# idh1, Isocitrate dehydrogenase in Danio rerio

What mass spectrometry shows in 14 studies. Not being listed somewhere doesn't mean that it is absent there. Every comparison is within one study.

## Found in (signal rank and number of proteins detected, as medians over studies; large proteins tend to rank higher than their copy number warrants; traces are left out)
- PAC2 cells: no. 180 of 6400 (1 study)
- heart atrium: no. 69 of 830 (1 study)
- heart: no. 110 of 1200 (1 study)
- testis: no. 140 of 1100 (1 study)
- liver: no. 270 of 3000 (2 studies, 120 to 420)
- larva: no. 450 of 6000 (1 study)
- gastrointestinal tract: no. 270 of 1700 (1 study)
- sperm: no. 650 of 4700 (1 study)
- ventricle: no. 720 of 5000 (1 study)
- medulla oblongata: no. 270 of 580 (1 study)
- endothelial cells: no. 510 of 2000 (1 study)
- atrium: no. 900 of 5300 (1 study)
- larval trunk: no. 1300 of 5700 (1 study)
- telencephalon: no. 490 of 700 (1 study)
- eye: no. 1100 of 2700 (1 study)
- embryo: no. 1000 of 1500 (1 study)

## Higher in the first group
- whole eyes of adult zebrafish; bbs1 knockout vs wild type: 2.1x (n=4)